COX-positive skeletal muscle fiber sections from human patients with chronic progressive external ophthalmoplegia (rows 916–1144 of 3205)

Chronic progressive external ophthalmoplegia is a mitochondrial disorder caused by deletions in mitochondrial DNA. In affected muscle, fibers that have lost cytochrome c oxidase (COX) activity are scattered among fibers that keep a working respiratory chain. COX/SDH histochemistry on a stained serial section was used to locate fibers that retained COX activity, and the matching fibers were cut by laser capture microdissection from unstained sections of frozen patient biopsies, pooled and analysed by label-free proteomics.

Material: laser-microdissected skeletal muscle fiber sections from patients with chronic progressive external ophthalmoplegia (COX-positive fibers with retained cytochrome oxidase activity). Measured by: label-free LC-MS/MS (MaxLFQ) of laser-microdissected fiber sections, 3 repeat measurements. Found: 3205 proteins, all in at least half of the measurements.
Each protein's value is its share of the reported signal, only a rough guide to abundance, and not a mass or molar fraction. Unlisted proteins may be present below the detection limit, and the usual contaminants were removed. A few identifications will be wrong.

{"Gene": "PGD", "Name": "6-phosphogluconate dehydrogenase, decarboxylating", "Amount (ppm)": 13, "Detected in": "3/3"}
{"Gene": "RPN2", "Name": "Dolichyl-diphosphooligosaccharide--protein glycosyltransferase subunit 2", "Amount (ppm)": 13, "Detected in": "3/3"}
{"Gene": "REEP5", "Name": "Receptor expression-enhancing protein 5", "Amount (ppm)": 13, "Detected in": "3/3"}
{"Gene": "XPO1", "Name": "Exportin-1", "Amount (ppm)": 13, "Detected in": "3/3"}
{"Gene": "COQ7", "Name": "NADPH-dependent 3-demethoxyubiquinone 3-hydroxylase, mitochondrial", "Amount (ppm)": 13, "Detected in": "3/3"}
{"Gene": "ELOC", "Name": "Elongin-C", "Amount (ppm)": 13, "Detected in": "3/3"}
{"Gene": "GSDMA", "Name": "Gasdermin-A", "Amount (ppm)": 13, "Detected in": "3/3"}
{"Gene": "SNTA1", "Name": "Alpha-1-syntrophin", "Amount (ppm)": 13, "Detected in": "3/3"}
{"Gene": "UQCRH", "Name": "Cytochrome b-c1 complex subunit 6, mitochondrial", "Amount (ppm)": 13, "Detected in": "3/3"}
{"Gene": "ATIC", "Name": "Bifunctional purine biosynthesis protein ATIC", "Amount (ppm)": 13, "Detected in": "3/3"}
{"Gene": "SLC4A1", "Name": "Band 3 anion transport protein", "Amount (ppm)": 13, "Detected in": "2/3"}
{"Gene": "TAGLN", "Name": "Transgelin", "Amount (ppm)": 13, "Detected in": "3/3"}
{"Gene": "ALDH3A2", "Name": "Aldehyde dehydrogenase family 3 member A2", "Amount (ppm)": 13, "Detected in": "3/3"}
{"Gene": "RNF213", "Name": "E3 ubiquitin-protein ligase RNF213", "Amount (ppm)": 13, "Detected in": "3/3"}
{"Gene": "HINT2", "Name": "Adenosine 5'-monophosphoramidase HINT2", "Amount (ppm)": 13, "Detected in": "3/3"}
{"Gene": "UFD1", "Name": "Ubiquitin recognition factor in ER-associated degradation protein 1", "Amount (ppm)": 13, "Detected in": "2/3"}
{"Gene": "PALS1", "Name": "Protein PALS1", "Amount (ppm)": 13, "Detected in": "3/3"}
{"Gene": "NLN", "Name": "Neurolysin, mitochondrial", "Amount (ppm)": 13, "Detected in": "3/3"}
{"Gene": "STXBP3", "Name": "Syntaxin-binding protein 3", "Amount (ppm)": 13, "Detected in": "3/3"}
{"Gene": "TST", "Name": "Thiosulfate sulfurtransferase", "Amount (ppm)": 13, "Detected in": "3/3"}
{"Gene": "NOL3", "Name": "Nucleolar protein 3", "Amount (ppm)": 13, "Detected in": "3/3"}
{"Gene": "EXOC6B", "Name": "Exocyst complex component 6B", "Amount (ppm)": 13, "Detected in": "3/3"}
{"Gene": "HAL", "Name": "Histidine ammonia-lyase", "Amount (ppm)": 13, "Detected in": "2/3"}
{"Gene": "SPAG9", "Name": "C-Jun-amino-terminal kinase-interacting protein 4", "Amount (ppm)": 13, "Detected in": "3/3"}
{"Gene": "SMG8", "Name": "Nonsense-mediated mRNA decay factor SMG8", "Amount (ppm)": 13, "Detected in": "2/3"}
{"Gene": "AKR1A1", "Name": "Aldo-keto reductase family 1 member A1", "Amount (ppm)": 13, "Detected in": "3/3"}
{"Gene": "MUSTN1", "Name": "Musculoskeletal embryonic nuclear protein 1", "Amount (ppm)": 13, "Detected in": "2/3"}
{"Gene": "LACTB", "Name": "Serine beta-lactamase-like protein LACTB, mitochondrial", "Amount (ppm)": 13, "Detected in": "3/3"}
{"Gene": "CDCA8", "Name": "Borealin", "Amount (ppm)": 13, "Detected in": "3/3"}
{"Gene": "PRKAG1", "Name": "5'-AMP-activated protein kinase subunit gamma-1", "Amount (ppm)": 13, "Detected in": "3/3"}
{"Gene": "AOC3", "Name": "Amine oxidase [copper-containing] 3", "Amount (ppm)": 13, "Detected in": "3/3"}
{"Gene": "PRPSAP1", "Name": "Phosphoribosyl pyrophosphate synthase-associated protein 1", "Amount (ppm)": 13, "Detected in": "2/3"}
{"Gene": "NR2C1", "Name": "Nuclear receptor subfamily 2 group C member 1", "Amount (ppm)": 13, "Detected in": "3/3"}
{"Gene": "L2HGDH", "Name": "L-2-hydroxyglutarate dehydrogenase, mitochondrial", "Amount (ppm)": 13, "Detected in": "3/3"}
{"Gene": "APOM", "Name": "Apolipoprotein M", "Amount (ppm)": 13, "Detected in": "2/3"}
{"Gene": "NDUFV3", "Name": "NADH dehydrogenase [ubiquinone] flavoprotein 3, mitochondrial", "Amount (ppm)": 13, "Detected in": "3/3"}
{"Gene": "VPS35L", "Name": "VPS35 endosomal protein-sorting factor-like", "Amount (ppm)": 13, "Detected in": "3/3"}
{"Gene": "NIPSNAP3B", "Name": "Protein NipSnap homolog 3B", "Amount (ppm)": 12, "Detected in": "3/3"}
{"Gene": "TXLNG", "Name": "Gamma-taxilin", "Amount (ppm)": 12, "Detected in": "3/3"}
{"Gene": "PXN", "Name": "Paxillin", "Amount (ppm)": 12, "Detected in": "2/3"}
{"Gene": "CLU", "Name": "Clusterin", "Amount (ppm)": 12, "Detected in": "3/3"}
{"Gene": "PSMA2", "Name": "Proteasome subunit alpha type-2", "Amount (ppm)": 12, "Detected in": "2/3"}
{"Gene": "PPP2R3A", "Name": "Serine/threonine-protein phosphatase 2A regulatory subunit B'' subunit alpha", "Amount (ppm)": 12, "Detected in": "3/3"}
{"Gene": "GLB1", "Name": "Beta-galactosidase", "Amount (ppm)": 12, "Detected in": "2/3"}
{"Gene": "TDRD3", "Name": "Tudor domain-containing protein 3", "Amount (ppm)": 12, "Detected in": "2/3"}
{"Gene": "GLYR1", "Name": "Cytokine-like nuclear factor N-PAC", "Amount (ppm)": 12, "Detected in": "2/3"}
{"Gene": "A2ML1", "Name": "Alpha-2-macroglobulin-like protein 1", "Amount (ppm)": 12, "Detected in": "2/3"}
{"Gene": "BCL2L13", "Name": "Bcl-2-like protein 13", "Amount (ppm)": 12, "Detected in": "3/3"}
{"Gene": "RPS3A", "Name": "Small ribosomal subunit protein eS1", "Amount (ppm)": 12, "Detected in": "3/3"}
{"Gene": "JPH1", "Name": "Junctophilin-1", "Amount (ppm)": 12, "Detected in": "3/3"}
{"Gene": "CEP112", "Name": "Centrosomal protein of 112 kDa", "Amount (ppm)": 12, "Detected in": "3/3"}
{"Gene": "PSMC4", "Name": "26S proteasome regulatory subunit 6B", "Amount (ppm)": 12, "Detected in": "3/3"}
{"Gene": "ATP5PF", "Name": "ATP synthase peripheral stalk subunit F6, mitochondrial", "Amount (ppm)": 12, "Detected in": "3/3"}
{"Gene": "RNF170", "Name": "E3 ubiquitin-protein ligase RNF170", "Amount (ppm)": 12, "Detected in": "3/3"}
{"Gene": "GGT5", "Name": "Glutathione hydrolase 5 proenzyme", "Amount (ppm)": 12, "Detected in": "2/3"}
{"Gene": "PPP1R3A", "Name": "Protein phosphatase 1 regulatory subunit 3A", "Amount (ppm)": 12, "Detected in": "3/3"}
{"Gene": "HDGF", "Name": "Hepatoma-derived growth factor", "Amount (ppm)": 12, "Detected in": "3/3"}
{"Gene": "ASCC3", "Name": "Activating signal cointegrator 1 complex subunit 3", "Amount (ppm)": 12, "Detected in": "3/3"}
{"Gene": "LONP1", "Name": "Lon protease homolog, mitochondrial", "Amount (ppm)": 12, "Detected in": "3/3"}
{"Gene": "NOS1", "Name": "Nitric oxide synthase 1", "Amount (ppm)": 12, "Detected in": "3/3"}
{"Gene": "NDUFA11", "Name": "NADH dehydrogenase [ubiquinone] 1 alpha subcomplex subunit 11", "Amount (ppm)": 12, "Detected in": "2/3"}
{"Gene": "NRDC", "Name": "Nardilysin", "Amount (ppm)": 12, "Detected in": "3/3"}
{"Gene": "PCF11", "Name": "Pre-mRNA cleavage complex 2 protein Pcf11", "Amount (ppm)": 12, "Detected in": "3/3"}
{"Gene": "PAFAH1B1", "Name": "Platelet-activating factor acetylhydrolase IB subunit beta", "Amount (ppm)": 12, "Detected in": "3/3"}
{"Gene": "GFM1", "Name": "Elongation factor G, mitochondrial", "Amount (ppm)": 12, "Detected in": "3/3"}
{"Gene": "POLD1", "Name": "DNA polymerase delta catalytic subunit", "Amount (ppm)": 12, "Detected in": "2/3"}
{"Gene": "YIPF3", "Name": "Protein YIPF3", "Amount (ppm)": 12, "Detected in": "2/3"}
{"Gene": "DDX10", "Name": "Probable ATP-dependent RNA helicase DDX10", "Amount (ppm)": 12, "Detected in": "3/3"}
{"Gene": "PSMB4", "Name": "Proteasome subunit beta type-4", "Amount (ppm)": 12, "Detected in": "3/3"}
{"Gene": "DIABLO", "Name": "Diablo IAP-binding mitochondrial protein", "Amount (ppm)": 12, "Detected in": "3/3"}
{"Gene": "MRPS24", "Name": "Small ribosomal subunit protein uS3m", "Amount (ppm)": 12, "Detected in": "2/3"}
{"Gene": "MCM4", "Name": "DNA replication licensing factor MCM4", "Amount (ppm)": 12, "Detected in": "3/3"}
{"Gene": "PARP1", "Name": "Poly [ADP-ribose] polymerase 1", "Amount (ppm)": 12, "Detected in": "3/3"}
{"Gene": "MAP3K20", "Name": "Mitogen-activated protein kinase kinase kinase 20", "Amount (ppm)": 12, "Detected in": "3/3"}
{"Gene": "USP7", "Name": "Ubiquitin carboxyl-terminal hydrolase 7", "Amount (ppm)": 12, "Detected in": "3/3"}
{"Gene": "RPL27", "Name": "Large ribosomal subunit protein eL27", "Amount (ppm)": 12, "Detected in": "3/3"}
{"Gene": "GLOD4", "Name": "Glyoxalase domain-containing protein 4", "Amount (ppm)": 12, "Detected in": "3/3"}
{"Gene": "NDUFB9", "Name": "NADH dehydrogenase [ubiquinone] 1 beta subcomplex subunit 9", "Amount (ppm)": 12, "Detected in": "2/3"}
{"Gene": "TNFAIP8L3", "Name": "Tumor necrosis factor alpha-induced protein 8-like protein 3", "Amount (ppm)": 12, "Detected in": "2/3"}
{"Gene": "PTGES2", "Name": "Prostaglandin E synthase 2", "Amount (ppm)": 12, "Detected in": "3/3"}
{"Gene": "ARHGEF1", "Name": "Rho guanine nucleotide exchange factor 1", "Amount (ppm)": 12, "Detected in": "2/3"}
{"Gene": "NEK9", "Name": "Serine/threonine-protein kinase Nek9", "Amount (ppm)": 12, "Detected in": "3/3"}
{"Gene": "USO1", "Name": "General vesicular transport factor p115", "Amount (ppm)": 12, "Detected in": "3/3"}
{"Gene": "GDA", "Name": "Guanine deaminase", "Amount (ppm)": 12, "Detected in": "3/3"}
{"Gene": "PKIA", "Name": "cAMP-dependent protein kinase inhibitor alpha", "Amount (ppm)": 12, "Detected in": "3/3"}
{"Gene": "FANCI", "Name": "Fanconi anemia group I protein", "Amount (ppm)": 12, "Detected in": "3/3"}
{"Gene": "PSMD12", "Name": "26S proteasome non-ATPase regulatory subunit 12", "Amount (ppm)": 12, "Detected in": "3/3"}
{"Gene": "RAB6A", "Name": "Ras-related protein Rab-6A", "Amount (ppm)": 11, "Detected in": "3/3"}
{"Gene": "TOGARAM1", "Name": "TOG array regulator of axonemal microtubules protein 1", "Amount (ppm)": 11, "Detected in": "2/3"}
{"Gene": "TPSAB1/TPSB2", "Name": "Tryptase alpha/beta-1", "Amount (ppm)": 11, "Detected in": "3/3"}
{"Gene": "ATG2A", "Name": "Autophagy-related protein 2 homolog A", "Amount (ppm)": 11, "Detected in": "2/3"}
{"Gene": "ZFYVE19", "Name": "Abscission/NoCut checkpoint regulator", "Amount (ppm)": 11, "Detected in": "3/3"}
{"Gene": "GRB2", "Name": "Growth factor receptor-bound protein 2", "Amount (ppm)": 11, "Detected in": "3/3"}
{"Gene": "RPS25", "Name": "Small ribosomal subunit protein eS25", "Amount (ppm)": 11, "Detected in": "3/3"}
{"Gene": "RPS7", "Name": "Small ribosomal subunit protein eS7", "Amount (ppm)": 11, "Detected in": "3/3"}
{"Gene": "PPP2R2A", "Name": "Serine/threonine-protein phosphatase 2A 55 kDa regulatory subunit B alpha isoform", "Amount (ppm)": 11, "Detected in": "3/3"}
{"Gene": "TXLNB", "Name": "Beta-taxilin", "Amount (ppm)": 11, "Detected in": "3/3"}
{"Gene": "EML1", "Name": "Echinoderm microtubule-associated protein-like 1", "Amount (ppm)": 11, "Detected in": "3/3"}
{"Gene": "C11orf54", "Name": "Ester hydrolase C11orf54", "Amount (ppm)": 11, "Detected in": "3/3"}
{"Gene": "LSM4", "Name": "U6 snRNA-associated Sm-like protein LSm4", "Amount (ppm)": 11, "Detected in": "3/3"}
{"Gene": "CACNA1S", "Name": "Voltage-dependent L-type calcium channel subunit alpha-1S", "Amount (ppm)": 11, "Detected in": "3/3"}
{"Gene": "PSME1", "Name": "Proteasome activator complex subunit 1", "Amount (ppm)": 11, "Detected in": "3/3"}
{"Gene": "HNRNPA1/HNRNPA1L2", "Name": "Heterogeneous nuclear ribonucleoprotein A1", "Amount (ppm)": 11, "Detected in": "3/3"}
{"Gene": "UBAC1", "Name": "Ubiquitin-associated domain-containing protein 1", "Amount (ppm)": 11, "Detected in": "3/3"}
{"Gene": "SMTNL2", "Name": "Smoothelin-like protein 2", "Amount (ppm)": 11, "Detected in": "3/3"}
{"Gene": "KRT19", "Name": "Keratin, type I cytoskeletal 19", "Amount (ppm)": 11, "Detected in": "2/3"}
{"Gene": "RPP30", "Name": "Ribonuclease P protein subunit p30", "Amount (ppm)": 11, "Detected in": "2/3"}
{"Gene": "PRPF8", "Name": "Pre-mRNA-processing-splicing factor 8", "Amount (ppm)": 11, "Detected in": "3/3"}
{"Gene": "ANK1", "Name": "Ankyrin-1", "Amount (ppm)": 11, "Detected in": "3/3"}
{"Gene": "MVK", "Name": "Mevalonate kinase", "Amount (ppm)": 11, "Detected in": "3/3"}
{"Gene": "EIF5B", "Name": "Eukaryotic translation initiation factor 5B", "Amount (ppm)": 11, "Detected in": "3/3"}
{"Gene": "MPC2", "Name": "Mitochondrial pyruvate carrier 2", "Amount (ppm)": 11, "Detected in": "3/3"}
{"Gene": "IDI2", "Name": "Isopentenyl-diphosphate delta-isomerase 2", "Amount (ppm)": 11, "Detected in": "3/3"}
{"Gene": "SORT1", "Name": "Sortilin", "Amount (ppm)": 11, "Detected in": "3/3"}
{"Gene": "CRKL", "Name": "Crk-like protein", "Amount (ppm)": 11, "Detected in": "3/3"}
{"Gene": "NDUFA3", "Name": "NADH dehydrogenase [ubiquinone] 1 alpha subcomplex subunit 3", "Amount (ppm)": 11, "Detected in": "3/3"}
{"Gene": "PPP6R1", "Name": "Serine/threonine-protein phosphatase 6 regulatory subunit 1", "Amount (ppm)": 11, "Detected in": "2/3"}
{"Gene": "CCDC88A", "Name": "Girdin", "Amount (ppm)": 11, "Detected in": "3/3"}
{"Gene": "DOHH", "Name": "Deoxyhypusine hydroxylase", "Amount (ppm)": 11, "Detected in": "2/3"}
{"Gene": "PPP2R5B", "Name": "Serine/threonine-protein phosphatase 2A 56 kDa regulatory subunit beta isoform", "Amount (ppm)": 11, "Detected in": "2/3"}
{"Gene": "TMEM205", "Name": "Transmembrane protein 205", "Amount (ppm)": 11, "Detected in": "3/3"}
{"Gene": "RDX", "Name": "Radixin", "Amount (ppm)": 11, "Detected in": "3/3"}
{"Gene": "PSMD11", "Name": "26S proteasome non-ATPase regulatory subunit 11", "Amount (ppm)": 11, "Detected in": "3/3"}
{"Gene": "LYPLAL1", "Name": "Lysophospholipase-like protein 1", "Amount (ppm)": 11, "Detected in": "3/3"}
{"Gene": "PLK1", "Name": "Serine/threonine-protein kinase PLK1", "Amount (ppm)": 11, "Detected in": "2/3"}
{"Gene": "RAD23A", "Name": "UV excision repair protein RAD23 homolog A", "Amount (ppm)": 11, "Detected in": "3/3"}
{"Gene": "APCS", "Name": "Serum amyloid P-component", "Amount (ppm)": 11, "Detected in": "3/3"}
{"Gene": "MAP7D3", "Name": "MAP7 domain-containing protein 3", "Amount (ppm)": 11, "Detected in": "2/3"}
{"Gene": "ACLY", "Name": "ATP-citrate synthase", "Amount (ppm)": 11, "Detected in": "3/3"}
{"Gene": "ENO2", "Name": "Gamma-enolase", "Amount (ppm)": 11, "Detected in": "3/3"}
{"Gene": "RPL3L", "Name": "Ribosomal protein uL3-like", "Amount (ppm)": 11, "Detected in": "3/3"}
{"Gene": "GOLGB1", "Name": "Golgin subfamily B member 1", "Amount (ppm)": 11, "Detected in": "3/3"}
{"Gene": "ATP2B1", "Name": "Plasma membrane calcium-transporting ATPase 1", "Amount (ppm)": 11, "Detected in": "3/3"}
{"Gene": "TNPO3", "Name": "Transportin-3", "Amount (ppm)": 11, "Detected in": "3/3"}
{"Gene": "CERCAM", "Name": "Inactive glycosyltransferase 25 family member 3", "Amount (ppm)": 11, "Detected in": "3/3"}
{"Gene": "CD55", "Name": "Complement decay-accelerating factor", "Amount (ppm)": 11, "Detected in": "3/3"}
{"Gene": "RB1CC1", "Name": "RB1-inducible coiled-coil protein 1", "Amount (ppm)": 11, "Detected in": "2/3"}
{"Gene": "AFG3L2", "Name": "Mitochondrial inner membrane m-AAA protease component AFG3L2", "Amount (ppm)": 11, "Detected in": "3/3"}
{"Gene": "CBR4", "Name": "3-oxoacyl-[acyl-carrier-protein] reductase", "Amount (ppm)": 11, "Detected in": "2/3"}
{"Gene": "BZW2", "Name": "eIF5-mimic protein 1", "Amount (ppm)": 11, "Detected in": "3/3"}
{"Gene": "AGPAT5", "Name": "1-acyl-sn-glycerol-3-phosphate acyltransferase epsilon", "Amount (ppm)": 10, "Detected in": "3/3"}
{"Gene": "PSMC6", "Name": "26S proteasome regulatory subunit 10B", "Amount (ppm)": 10, "Detected in": "3/3"}
{"Gene": "SERPINB7", "Name": "Serpin B7", "Amount (ppm)": 10, "Detected in": "2/3"}
{"Gene": "ALDH2", "Name": "Aldehyde dehydrogenase, mitochondrial", "Amount (ppm)": 10, "Detected in": "3/3"}
{"Gene": "PREB", "Name": "Guanine nucleotide-exchange factor SEC12", "Amount (ppm)": 10, "Detected in": "3/3"}
{"Gene": "HSP90B1", "Name": "Endoplasmin", "Amount (ppm)": 10, "Detected in": "3/3"}
{"Gene": "LAMP2", "Name": "Lysosome-associated membrane glycoprotein 2", "Amount (ppm)": 10, "Detected in": "3/3"}
{"Gene": "RABEP1", "Name": "Rab GTPase-binding effector protein 1", "Amount (ppm)": 10, "Detected in": "3/3"}
{"Gene": "EDC4", "Name": "Enhancer of mRNA-decapping protein 4", "Amount (ppm)": 10, "Detected in": "2/3"}
{"Gene": "RPS26/RPS26P11", "Name": "Small ribosomal subunit protein eS26", "Amount (ppm)": 10, "Detected in": "3/3"}
{"Gene": "MSH2", "Name": "DNA mismatch repair protein Msh2", "Amount (ppm)": 10, "Detected in": "3/3"}
{"Gene": "HLTF", "Name": "Helicase-like transcription factor", "Amount (ppm)": 10, "Detected in": "2/3"}
{"Gene": "APOA4", "Name": "Apolipoprotein A-IV", "Amount (ppm)": 10, "Detected in": "3/3"}
{"Gene": "PSMB7", "Name": "Proteasome subunit beta type-7", "Amount (ppm)": 10, "Detected in": "3/3"}
{"Gene": "SEC61B", "Name": "Protein transport protein Sec61 subunit beta", "Amount (ppm)": 10, "Detected in": "2/3"}
{"Gene": "SNX1", "Name": "Sorting nexin-1", "Amount (ppm)": 10, "Detected in": "2/3"}
{"Gene": "CCT8", "Name": "T-complex protein 1 subunit theta", "Amount (ppm)": 10, "Detected in": "3/3"}
{"Gene": "FECH", "Name": "Ferrochelatase, mitochondrial", "Amount (ppm)": 10, "Detected in": "3/3"}
{"Gene": "ABCF3", "Name": "ATP-binding cassette sub-family F member 3", "Amount (ppm)": 10, "Detected in": "2/3"}
{"Gene": "ARHGAP5", "Name": "Rho GTPase-activating protein 5", "Amount (ppm)": 10, "Detected in": "3/3"}
{"Gene": "CASP2", "Name": "Caspase-2", "Amount (ppm)": 10, "Detected in": "2/3"}
{"Gene": "KPNA6", "Name": "Importin subunit alpha-7", "Amount (ppm)": 10, "Detected in": "2/3"}
{"Gene": "MLIP", "Name": "Muscular LMNA-interacting protein", "Amount (ppm)": 10, "Detected in": "3/3"}
{"Gene": "WDR45", "Name": "WD repeat domain phosphoinositide-interacting protein 4", "Amount (ppm)": 10, "Detected in": "2/3"}
{"Gene": "CASC3", "Name": "Protein CASC3", "Amount (ppm)": 10, "Detected in": "2/3"}
{"Gene": "GLUD1/GLUD2", "Name": "Glutamate dehydrogenase 1, mitochondrial", "Amount (ppm)": 10, "Detected in": "3/3"}
{"Gene": "SYPL1", "Name": "Synaptophysin-like protein 1", "Amount (ppm)": 10, "Detected in": "3/3"}
{"Gene": "IMPA1", "Name": "Inositol monophosphatase 1", "Amount (ppm)": 10, "Detected in": "3/3"}
{"Gene": "MT-ATP8", "Name": "ATP synthase F(0) complex subunit 8", "Amount (ppm)": 10, "Detected in": "3/3"}
{"Gene": "TIMM50", "Name": "Mitochondrial import inner membrane translocase subunit TIM50", "Amount (ppm)": 9.9, "Detected in": "3/3"}
{"Gene": "RPS15A", "Name": "Small ribosomal subunit protein uS8", "Amount (ppm)": 9.9, "Detected in": "3/3"}
{"Gene": "JAM3", "Name": "Junctional adhesion molecule C", "Amount (ppm)": 9.9, "Detected in": "2/3"}
{"Gene": "ASB10", "Name": "Ankyrin repeat and SOCS box protein 10", "Amount (ppm)": 9.9, "Detected in": "3/3"}
{"Gene": "ORM2", "Name": "Alpha-1-acid glycoprotein 2", "Amount (ppm)": 9.9, "Detected in": "3/3"}
{"Gene": "ARB2A", "Name": "Cotranscriptional regulator ARB2A", "Amount (ppm)": 9.9, "Detected in": "2/3"}
{"Gene": "ECHDC1", "Name": "Ethylmalonyl-CoA decarboxylase", "Amount (ppm)": 9.9, "Detected in": "3/3"}
{"Gene": "PLAA", "Name": "Phospholipase A-2-activating protein", "Amount (ppm)": 9.9, "Detected in": "3/3"}
{"Gene": "ARSB", "Name": "Arylsulfatase B", "Amount (ppm)": 9.8, "Detected in": "2/3"}
{"Gene": "PHRF1", "Name": "PHD and RING finger domain-containing protein 1", "Amount (ppm)": 9.8, "Detected in": "2/3"}
{"Gene": "ACY1", "Name": "Aminoacylase-1", "Amount (ppm)": 9.7, "Detected in": "3/3"}
{"Gene": "PPP1CB", "Name": "Serine/threonine-protein phosphatase PP1-beta catalytic subunit", "Amount (ppm)": 9.7, "Detected in": "2/3"}
{"Gene": "TFG", "Name": "Protein TFG", "Amount (ppm)": 9.7, "Detected in": "3/3"}
{"Gene": "PSMD6", "Name": "26S proteasome non-ATPase regulatory subunit 6", "Amount (ppm)": 9.7, "Detected in": "3/3"}
{"Gene": "GOLGA3", "Name": "Golgin subfamily A member 3", "Amount (ppm)": 9.7, "Detected in": "3/3"}
{"Gene": "FITM1", "Name": "Fat storage-inducing transmembrane protein 1", "Amount (ppm)": 9.7, "Detected in": "3/3"}
{"Gene": "MCTS1", "Name": "Malignant T-cell-amplified sequence 1", "Amount (ppm)": 9.6, "Detected in": "2/3"}
{"Gene": "RANBP6", "Name": "Ran-binding protein 6", "Amount (ppm)": 9.6, "Detected in": "3/3"}
{"Gene": "CEP250", "Name": "Centrosome-associated protein CEP250", "Amount (ppm)": 9.6, "Detected in": "3/3"}
{"Gene": "TMEM109", "Name": "Voltage-gated monoatomic cation channel TMEM109", "Amount (ppm)": 9.6, "Detected in": "2/3"}
{"Gene": "MIB2", "Name": "E3 ubiquitin-protein ligase MIB2", "Amount (ppm)": 9.6, "Detected in": "3/3"}
{"Gene": "TSN", "Name": "Translin", "Amount (ppm)": 9.5, "Detected in": "3/3"}
{"Gene": "DPP3", "Name": "Dipeptidyl peptidase 3", "Amount (ppm)": 9.4, "Detected in": "3/3"}
{"Gene": "B2M", "Name": "Beta-2-microglobulin", "Amount (ppm)": 9.4, "Detected in": "3/3"}
{"Gene": "HIP1", "Name": "Huntingtin-interacting protein 1", "Amount (ppm)": 9.4, "Detected in": "3/3"}
{"Gene": "MAT2A", "Name": "S-adenosylmethionine synthase isoform type-2", "Amount (ppm)": 9.4, "Detected in": "3/3"}
{"Gene": "AXL", "Name": "Tyrosine-protein kinase receptor UFO", "Amount (ppm)": 9.3, "Detected in": "3/3"}
{"Gene": "RPL35", "Name": "Large ribosomal subunit protein uL29", "Amount (ppm)": 9.3, "Detected in": "3/3"}
{"Gene": "VCAM1", "Name": "Vascular cell adhesion protein 1", "Amount (ppm)": 9.3, "Detected in": "3/3"}
{"Gene": "OBSL1", "Name": "Obscurin-like protein 1", "Amount (ppm)": 9.3, "Detected in": "2/3"}
{"Gene": "EPDR1", "Name": "Mammalian ependymin-related protein 1", "Amount (ppm)": 9.2, "Detected in": "3/3"}
{"Gene": "SCPEP1", "Name": "Retinoid-inducible serine carboxypeptidase", "Amount (ppm)": 9.2, "Detected in": "2/3"}
{"Gene": "TMEM43", "Name": "Transmembrane protein 43", "Amount (ppm)": 9.2, "Detected in": "3/3"}
{"Gene": "PLPBP", "Name": "Pyridoxal phosphate homeostasis protein", "Amount (ppm)": 9.2, "Detected in": "3/3"}
{"Gene": "ACADSB", "Name": "Short/branched chain specific acyl-CoA dehydrogenase, mitochondrial", "Amount (ppm)": 9.2, "Detected in": "3/3"}
{"Gene": "OTUB1", "Name": "Ubiquitin thioesterase OTUB1", "Amount (ppm)": 9.1, "Detected in": "2/3"}
{"Gene": "ATP2A3", "Name": "Sarcoplasmic/endoplasmic reticulum calcium ATPase 3", "Amount (ppm)": 9.1, "Detected in": "2/3"}
{"Gene": "FAU", "Name": "Ubiquitin-like FUBI-ribosomal protein eS30 fusion protein", "Amount (ppm)": 9.1, "Detected in": "3/3"}
{"Gene": "DDAH1", "Name": "N(G),N(G)-dimethylarginine dimethylaminohydrolase 1", "Amount (ppm)": 9.1, "Detected in": "3/3"}
{"Gene": "FXR1", "Name": "RNA-binding protein FXR1", "Amount (ppm)": 9, "Detected in": "3/3"}
{"Gene": "CAVIN4", "Name": "Caveolae-associated protein 4", "Amount (ppm)": 9, "Detected in": "3/3"}
{"Gene": "RAB14", "Name": "Ras-related protein Rab-14", "Amount (ppm)": 9, "Detected in": "3/3"}
{"Gene": "TMCC3", "Name": "Transmembrane and coiled-coil domain protein 3", "Amount (ppm)": 9, "Detected in": "3/3"}
{"Gene": "TMEM38A", "Name": "Trimeric intracellular cation channel type A", "Amount (ppm)": 9, "Detected in": "3/3"}
{"Gene": "SBDS", "Name": "Ribosome maturation protein SBDS", "Amount (ppm)": 9, "Detected in": "3/3"}
{"Gene": "DNAJB4", "Name": "DnaJ homolog subfamily B member 4", "Amount (ppm)": 8.9, "Detected in": "3/3"}
{"Gene": "PRR14", "Name": "Proline-rich protein 14", "Amount (ppm)": 8.9, "Detected in": "2/3"}
{"Gene": "UCHL1", "Name": "Ubiquitin carboxyl-terminal hydrolase isozyme L1", "Amount (ppm)": 8.9, "Detected in": "3/3"}
{"Gene": "UMPS", "Name": "Uridine 5'-monophosphate synthase", "Amount (ppm)": 8.8, "Detected in": "3/3"}
{"Gene": "PPP2CB", "Name": "Serine/threonine-protein phosphatase 2A catalytic subunit beta isoform", "Amount (ppm)": 8.8, "Detected in": "3/3"}
{"Gene": "CORO1B", "Name": "Coronin-1B", "Amount (ppm)": 8.8, "Detected in": "3/3"}
{"Gene": "RPS8", "Name": "Small ribosomal subunit protein eS8", "Amount (ppm)": 8.7, "Detected in": "3/3"}
{"Gene": "TSEN15", "Name": "tRNA-splicing endonuclease subunit Sen15", "Amount (ppm)": 8.7, "Detected in": "2/3"}
{"Gene": "PTPN14", "Name": "Tyrosine-protein phosphatase non-receptor type 14", "Amount (ppm)": 8.6, "Detected in": "2/3"}
{"Gene": "NEGR1", "Name": "Neuronal growth regulator 1", "Amount (ppm)": 8.6, "Detected in": "2/3"}
{"Gene": "SYNGR2", "Name": "Synaptogyrin-2", "Amount (ppm)": 8.6, "Detected in": "3/3"}
{"Gene": "KLHL21", "Name": "Kelch-like protein 21", "Amount (ppm)": 8.6, "Detected in": "2/3"}
{"Gene": "RPL14", "Name": "Large ribosomal subunit protein eL14", "Amount (ppm)": 8.6, "Detected in": "2/3"}
{"Gene": "TSTD1", "Name": "Thiosulfate:glutathione sulfurtransferase", "Amount (ppm)": 8.6, "Detected in": "3/3"}
{"Gene": "DCTN1", "Name": "Dynactin subunit 1", "Amount (ppm)": 8.6, "Detected in": "3/3"}